== Tetradecylamine ==

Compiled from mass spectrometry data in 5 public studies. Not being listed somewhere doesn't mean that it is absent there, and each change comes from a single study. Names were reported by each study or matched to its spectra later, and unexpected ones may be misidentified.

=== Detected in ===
  head (Drosophila melanogaster)	1 study
  cultured cells (Eggerthella lenta)	1 study
  cultured cells (Fusobacterium nucleatum)	1 study
  feces (Homo sapiens)	1 study
  CD4+ T cells (Mus musculus)	1 study
  feces (microbial community with Homo sapiens)	1 study

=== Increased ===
  48 h vs 6 h of growth in Mega medium, in anaerobic liquid cultures of Fusobacterium nucleatum (cells and medium): 1.5-fold (n=3)

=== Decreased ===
  48 h vs 6 h of growth in Gifu medium, in anaerobic liquid cultures of Fusobacterium nucleatum (cells and medium): 1.7-fold (n=3)